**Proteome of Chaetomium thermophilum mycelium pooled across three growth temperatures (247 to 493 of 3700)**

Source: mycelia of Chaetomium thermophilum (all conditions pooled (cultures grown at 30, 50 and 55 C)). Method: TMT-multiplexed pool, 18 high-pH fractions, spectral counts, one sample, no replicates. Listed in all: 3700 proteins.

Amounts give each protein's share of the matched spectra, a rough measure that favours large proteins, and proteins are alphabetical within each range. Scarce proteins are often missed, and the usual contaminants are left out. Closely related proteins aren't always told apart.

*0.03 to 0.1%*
CBF5 (H/ACA ribonucleoprotein complex subunit CBF5)
cprA (NADPH--cytochrome P450 reductase)
CTHT_0000390 (CTP synthase)
CTHT_0000630 (Tryptophan synthase)
CTHT_0000880 (Uncharacterized protein)
CTHT_0001220 (Cytochrome c oxidase polypeptide V)
CTHT_0001700 (Putative GTP binding protein)
CTHT_0002190 (Urease accessory protein ureG-like protein)
CTHT_0002700 (4-hydroxyphenylpyruvate dioxygenase)
CTHT_0002850 (Cytochrome c)
CTHT_0003190 (Actin cytoskeleton-regulatory complex protein SLA1)
CTHT_0003200 (AMP deaminase)
CTHT_0003750 (26S protease subunit RPT4 (26S protease subunit SUG2)-like protein)
CTHT_0004050 (Putative ubiquitin binding protein)
CTHT_0004490 (Large ribosomal subunit protein uL3)
CTHT_0005300 (Vacuolar proton pump subunit B)
CTHT_0005850 (ATP synthase subunit 5, mitochondrial)
CTHT_0006070 (Cofilin)
CTHT_0006170 (RuvB-like helicase)
CTHT_0006520 (Nucleolar protein 58)
CTHT_0006660 (Vesicular-fusion protein SEC18)
CTHT_0006730 (V-type proton ATPase subunit a)
CTHT_0007080 (Ribonucleoside-diphosphate reductase)
CTHT_0007690 (26S proteasome regulatory subunit 8 homolog)
CTHT_0007940 (non-specific serine/threonine protein kinase)
CTHT_0008010 (Putative heat shock protein)
CTHT_0008410 (D-xylose 1-dehydrogenase (NADP(+), D-xylono-1,5-lactone-forming))
CTHT_0009300 (Vacuolar protein sorting/targeting protein 10)
CTHT_0009640 (60S ribosomal protein L6)
CTHT_0009740 (60S ribosomal protein l9-like protein)
CTHT_0009940 (HTH La-type RNA-binding domain-containing protein)
CTHT_0010310 (Phosphoglucomutase)
CTHT_0011000 (Septin-type G domain-containing protein)
CTHT_0012100 (Coatomer subunit gamma)
CTHT_0012510 (Malate synthase)
CTHT_0012800 (aldehyde dehydrogenase (NAD(+)))
CTHT_0012920 (40S ribosomal protein S4)
CTHT_0014390 (Nascent polypeptide-associated complex subunit beta)
CTHT_0014530 (ATP-dependent 6-phosphofructokinase)
CTHT_0014600 (Putative cell fusion protein)
CTHT_0014660 (Probable aspartate--tRNA ligase, cytoplasmic)
CTHT_0014680 (ER membrane protein complex subunit 1)
CTHT_0014710 (Aspartate-semialdehyde dehydrogenase)
CTHT_0014980 (Phosphotransferase)
CTHT_0015230 (Heat shock protein 70-like protein)
CTHT_0015480 (Chorismate synthase)
CTHT_0015760 (acetylornithine transaminase)
CTHT_0016100 (Phenol 2-monooxygenase-like protein)
CTHT_0016680 (glutaryl-CoA dehydrogenase (ETF))
CTHT_0017030 (Putative ER to golgi transport protein)
CTHT_0018210 (Gylcosyl hydrolase 115 C-terminal domain-containing protein)
CTHT_0018310 (ATP-dependent RNA helicase DHH1)
CTHT_0018720 (Tyrosinase copper-binding domain-containing protein)
CTHT_0018760 (MYND-type domain-containing protein)
CTHT_0018890 (Putative 40S ribosomal protein)
CTHT_0019320 (Amidohydrolase-related domain-containing protein)
CTHT_0019550 (Superoxide dismutase)
CTHT_0020030 (Uncharacterized protein)
CTHT_0020140 (Glutathione S-transferase-like protein)
CTHT_0020680 (FAD-dependent oxidoreductase 2 FAD-binding domain-containing protein)
CTHT_0020910 (Diphosphomevalonate decarboxylase)
CTHT_0022150 (Putative microtubule binding protein)
CTHT_0022330 (Hyaluronan/mRNA-binding protein domain-containing protein)
CTHT_0022500 (Small ribosomal subunit protein uS10m)
CTHT_0022720 (Putative heat shock protein)
CTHT_0023090 (60S ribosomal protein L2-like protein)
CTHT_0023240 (Actin cytoskeleton-regulatory complex protein PAN1)
CTHT_0023350 (non-specific serine/threonine protein kinase)
CTHT_0023560 (Ribosomal protein)
CTHT_0023650 (60S ribosomal protein L25-like protein)
CTHT_0023800 (3-isopropylmalate dehydrogenase)
CTHT_0024070 (SGNH hydrolase-type esterase domain-containing protein)
CTHT_0024970 (phenylalanine--tRNA ligase)
CTHT_0025200 (LysM domain-containing protein)
CTHT_0025650 (Triosephosphate isomerase)
CTHT_0025690 (Mating factor A secretion protein STE6-like protein)
CTHT_0025970 (Uncharacterized protein)
CTHT_0026200 (Structural maintenance of chromosomes protein)
CTHT_0026290 (Adenylosuccinate synthetase)
CTHT_0026380 (Phosphatase PP2A regulatory subunit A/Splicing factor 3B subunit 1-like HEAT repeat domain-containing protein)
CTHT_0026420 (Ubiquitin carboxyl-terminal hydrolase-like protein)
CTHT_0026440 (Carboxypeptidase)
CTHT_0026550 (Ran-specific GTPase-activating protein 1-like protein)
CTHT_0026690 (methionine--tRNA ligase)
CTHT_0026950 (Translation initiation factor 4B-like protein)
CTHT_0027110 (E3 ubiquitin ligase complex SCF subunit)
CTHT_0027580 (Uracil catabolism protein)
CTHT_0027890 (Putative tropomyosin protein)
CTHT_0027970 (Glutamate dehydrogenase)
CTHT_0028030 (serine--tRNA ligase)
CTHT_0028080 (2-oxoglutarate reductase)
CTHT_0028090 (Putative nucleosome assembly protein)
CTHT_0028580 (Putative farnesyl pyrophosphate protein)
CTHT_0028760 (Uncharacterized protein)
CTHT_0029120 (3-hydroxybutyryl-CoA dehydrogenase-like protein)
CTHT_0029220 (Putative rho-GTPase-activating protein)
CTHT_0029600 (Proteasome alpha-type subunits domain-containing protein)
CTHT_0029800 (Eukaryotic translation initiation factor 5A)
CTHT_0029840 (Eukaryotic translation initiation factor 5B)
CTHT_0030060 (chitin synthase)
CTHT_0030150 (Nuclear segregation protein (Bfr1)-like protein)
CTHT_0030580 (Ribokinase)
CTHT_0030910 (Elongation factor 3)
CTHT_0030930 (glutamine--tRNA ligase)
CTHT_0031300 (Small glutamine-rich tetratricopeptide repeat-containing protein 2-like protein)
CTHT_0031330 (Acetolactate synthase)
CTHT_0031390 (Putative mitochondrial 10 kDa heat shock protein)
CTHT_0031520 (Aspartate aminotransferase)
CTHT_0031810 (Peptidase M20 dimerisation domain-containing protein)
CTHT_0032200 (Cation-transporting ATPase-like protein)
CTHT_0032370 (L-lactate dehydrogenase (cytochrome))
CTHT_0032740 (Eukaryotic translation initiation factor 2 subunit alpha)
CTHT_0033640 (Isocitrate dehydrogenase)
CTHT_0034320 (Kinesin-like protein)
CTHT_0034340 (acetyl-CoA C-acetyltransferase)
CTHT_0034780 (26S proteasome regulatory subunit 6A)
CTHT_0035460 (1,3-beta-glucanosyltransferase)
CTHT_0035690 (Guanylate kinase)
CTHT_0036120 (N-acetyltransferase-like protein)
CTHT_0036130 (T-complex protein 1 subunit alpha)
CTHT_0036520 (Cytochrome b-c1 complex subunit Rieske, mitochondrial)
CTHT_0036600 (GMP synthase [glutamine-hydrolyzing])
CTHT_0036850 (Importin N-terminal domain-containing protein)
CTHT_0036910 (Rho GDP-dissociation inhibitor-like protein)
CTHT_0037490 (Coatomer subunit beta')
CTHT_0037770 (Putative myosin I binding protein)
CTHT_0037990 (THO complex subunit 2)
CTHT_0038410 (Putative fatty acid binding protein)
CTHT_0038460 (Thioredoxin domain-containing protein)
CTHT_0039070 (Ras-like protein)
CTHT_0039120 (Alpha-1,4 glucan phosphorylase)
CTHT_0039450 (Sulfite reductase)
CTHT_0039850 (Serine-type endopeptidase-like protein)
CTHT_0040340 (Glutamate carboxypeptidase-like protein)
CTHT_0040970 (NADH dehydrogenase [ubiquinone] flavoprotein 1, mitochondrial)
CTHT_0042100 (Putative heat shock protein)
CTHT_0042260 (Mannose-1-phosphate guanyltransferase)
CTHT_0042730 (Electron transfer flavoprotein-ubiquinone oxidoreductase)
CTHT_0042870 (Branched-chain-amino-acid aminotransferase)
CTHT_0043200 (Lactoylglutathione lyase)
CTHT_0043300 (Hedgehog receptor-like protein)
CTHT_0043740 (Hydroxymethylglutaryl-CoA synthase)
CTHT_0044080 (S-methyl-5'-thioadenosine phosphorylase)
CTHT_0044760 (homocitrate synthase)
CTHT_0044960 (Phospho-2-dehydro-3-deoxyheptonate aldolase)
CTHT_0044990 (Large ribosomal subunit protein mL50)
CTHT_0045140 (non-specific serine/threonine protein kinase)
CTHT_0045260 (Tyrosine--tRNA ligase)
CTHT_0045610 (Serine-type peptidase-like protein)
CTHT_0045780 (Glucanase)
CTHT_0046070 (Putative actin cortical patch component protein)
CTHT_0046280 (AMP-activated protein kinase glycogen-binding domain-containing protein)
CTHT_0046530 (Putative ATP-binding cassette (ABC) transporter protein)
CTHT_0046670 (Beta-glucosidase cel3A)
CTHT_0047070 (Serine hydroxymethyltransferase)
CTHT_0047910 (Small ribosomal subunit protein uS5)
CTHT_0048210 (Histone H2B)
CTHT_0048410 (Importin N-terminal domain-containing protein)
CTHT_0048550 (RRM domain-containing protein)
CTHT_0048990 (UDP-glucose-glycoprotein glucosyltransferase-like protein)
CTHT_0051500 (glutamate-5-semialdehyde dehydrogenase)
CTHT_0051660 (Chitin synthase)
CTHT_0051680 (Ketol-acid reductoisomerase, mitochondrial)
CTHT_0051760 (Replication protein A subunit)
CTHT_0052350 (cAMP-dependent protein kinase regulatory subunit)
CTHT_0052410 (RNA helicase)
CTHT_0052630 (S-(hydroxymethyl)glutathione dehydrogenase)
CTHT_0052760 (Phosphoacetylglucosamine mutase)
CTHT_0052990 (Mitochondrial aspartate-glutamate transporter AGC1)
CTHT_0053440 (NAD-dependent epimerase/dehydratase domain-containing protein)
CTHT_0053520 (Phenol 2-monooxygenase-like protein)
CTHT_0053830 (Phosphomannomutase)
CTHT_0054370 (Eukaryotic translation initiation factor 2 subunit gamma)
CTHT_0054470 (26S proteasome regulatory subunit 7 homolog)
CTHT_0054850 (Succinate dehydrogenase [ubiquinone] iron-sulfur subunit, mitochondrial)
CTHT_0054930 (Putative paired amphipathic helix protein)
CTHT_0055150 (homoisocitrate dehydrogenase)
CTHT_0055530 (L-lactate dehydrogenase)
CTHT_0055710 (Alpha,alpha-trehalose phosphate synthase subunit-like protein)
CTHT_0056450 (Mitochondrial import inner membrane translocase subunit TIM44)
CTHT_0056580 (Trehalase)
CTHT_0057310 (Major facilitator superfamily (MFS) profile domain-containing protein)
CTHT_0057410 (Meiotically up-regulated protein Msb1/Mug8 domain-containing protein)
CTHT_0057740 (ATP synthase subunit gamma)
CTHT_0057770 (calcium/calmodulin-dependent protein kinase)
CTHT_0057790 (Histidine--tRNA ligase, mitochondrial)
CTHT_0058060 (ADP-ribosylation factor)
CTHT_0058120 (Uncharacterized protein)
CTHT_0058850 (Glucose-6-phosphate 1-epimerase)
CTHT_0059400 (Putative actin binding protein)
CTHT_0059440 (dynamin GTPase)
CTHT_0059510 (quinol--cytochrome-c reductase)
CTHT_0060070 (Uncharacterized protein)
CTHT_0060350 (NADH-cytochrome b5 reductase)
CTHT_0060430 (Inosine-5'-monophosphate dehydrogenase)
CTHT_0060440 (Saccharopine dehydrogenase)
CTHT_0060690 (Histidine biosynthesis trifunctional protein)
CTHT_0060780 (Nuclear movement protein nudC)
CTHT_0061360 (3-hydroxyisobutyryl-CoA hydrolase)
CTHT_0061850 (Importin N-terminal domain-containing protein)
CTHT_0061960 (Glycogen synthase kinase 3-like protein)
CTHT_0062520 (Peptidase M1 leukotriene A4 hydrolase/aminopeptidase C-terminal domain-containing protein)
CTHT_0062650 (Uncharacterized protein)
CTHT_0062780 (Aconitate hydratase, mitochondrial)
CTHT_0063130 (asparagine synthase (glutamine-hydrolyzing))
CTHT_0064250 (cysteine--tRNA ligase)
CTHT_0064880 (GYF domain-containing protein)
CTHT_0064950 (Nucleoside diphosphate kinase)
CTHT_0065070 (ATP-dependent RNA helicase DED1)
CTHT_0065300 (Aminopeptidase-like protein)
CTHT_0065740 (protein disulfide-isomerase)
CTHT_0065790 (Saccharopine dehydrogenase)
CTHT_0065990 (Rab small monomeric GTPase-like protein)
CTHT_0066370 (Protein transport protein SEC23)
CTHT_0067070 (60S acidic ribosomal protein P0)
CTHT_0067190 (Mitochondrial protein import protein mas5-like protein)
CTHT_0067480 (trimethyllysine dioxygenase)
CTHT_0067500 (Serine/threonine-protein phosphatase)
CTHT_0067510 (Large ribosomal subunit protein uL15)
CTHT_0069200 (FAD-binding PCMH-type domain-containing protein)
CTHT_0069360 (Serine/threonine-protein phosphatase)
CTHT_0069590 (Homoaconitase, mitochondrial)
CTHT_0069950 (asparagine--tRNA ligase)
CTHT_0070020 (Translationally-controlled tumor protein homolog)
CTHT_0070080 (40S ribosomal protein S12)
CTHT_0070180 (Putative bifunctional purine biosynthetic protein)
CTHT_0070220 (Putative transcriptional repressor protein)
CTHT_0070770 (Probable enoyl-CoA hydratase, mitochondrial)
CTHT_0070860 (Multifunctional tryptophan biosynthesis protein)
CTHT_0071230 (40S ribosomal protein S14-like protein)
CTHT_0071450 (sphingolipid C(9)-methyltransferase)
CTHT_0071850 (G domain-containing protein)
CTHT_0073510 (Succinate-semialdehyde dehydrogenase)
CTHT_0073860 (L-arabinitol 4-dehydrogenase)
CTHT_0074440 (60S ribosomal protein l23-like protein)
CTHT_0074520 (Peptidase C14 caspase domain-containing protein)
DBP2 (ATP-dependent RNA helicase DBP2)
FDH (Formate dehydrogenase)
GLE2 (mRNA export factor GLE2)
MGM1 (Dynamin-like GTPase MGM1, mitochondrial)
NIC96 (Nucleoporin NIC96)
NUP145 (Nucleoporin NUP145)
NUP170 (Nucleoporin NUP170)
POM152 (Nucleoporin POM152)
RPS1 (Small ribosomal subunit protein eS1)
RSP5 (E3 ubiquitin-protein ligase RSP5)
TIF34 (Eukaryotic translation initiation factor 3 subunit I)